**Proteins co-purifying with GFP-tagged SNA-2 from C. elegans embryo extracts**

SNA-2 is a component of the SL1 snRNP, the particle that supplies the spliced leader RNA for trans-splicing onto nematode pre-mRNAs. SNA-2 was tagged with GFP at its endogenous locus, and embryo extracts were immunoprecipitated with anti-GFP nanobody beads, with plain agarose beads as the background control.

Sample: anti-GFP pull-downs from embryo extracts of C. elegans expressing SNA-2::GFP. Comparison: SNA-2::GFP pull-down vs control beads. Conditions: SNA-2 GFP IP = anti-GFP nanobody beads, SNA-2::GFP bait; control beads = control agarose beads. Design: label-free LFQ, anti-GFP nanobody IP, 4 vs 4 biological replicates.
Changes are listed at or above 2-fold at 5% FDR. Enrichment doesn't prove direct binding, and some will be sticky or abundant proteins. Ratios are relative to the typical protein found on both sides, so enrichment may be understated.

Of 50 proteins compared, 16 were enriched.

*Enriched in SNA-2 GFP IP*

| Gene name | Protein name | Fold change |
| --- | --- | --- |
| sna-2 | Small Nuclear RNA (snRNA) Associated protein | 680× |
| snr-3 | Probable small nuclear ribonucleoprotein Sm D1 | 320× |
| snr-5 | Probable small nuclear ribonucleoprotein F | 130× |
| rpa-2 | Replication protein A C-terminal domain-containing protein | 9.1× |
| hsp-1 | Heat shock protein hsp-1 | 5.4× |

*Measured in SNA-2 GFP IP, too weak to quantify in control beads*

| Gene | Protein | Replicates detected |
| --- | --- | --- |
| snr-6 | Probable small nuclear ribonucleoprotein E | 4/4 |
| snr-2 | Probable small nuclear ribonucleoprotein-associated protein B | 4/4 |
| snr-1 | Small nuclear ribonucleoprotein Sm D3 | 4/4 |
| snr-7 | Probable small nuclear ribonucleoprotein G | 4/4 |
| snr-4 | Probable small nuclear ribonucleoprotein Sm D2 | 4/4 |
| kin-3 | Casein kinase II subunit alpha | 4/4 |
| smn-1 | Survival motor neuron protein | 4/4 |
| smi-1 | Gem-associated protein 2 | 4/4 |
| prp-8 | Pre-mRNA-splicing factor 8 homolog | 4/4 |
| hsp-3 | Heat shock 70 kDa protein C | 4/4 |
| sna-3 | NADAR domain-containing protein | 4/4 |

Besides the bait, the core Sm ring proteins (SNR-1 to SNR-7) are strongly enriched, as expected for an snRNP. SMN-1 and the Gemin2 homolog SMI-1, which assemble Sm rings onto snRNAs, also co-purify, as do the U5 snRNP protein PRP-8 and casein kinase II alpha. HSP-1 and HSP-3 chaperones commonly bind tagged proteins and may be background.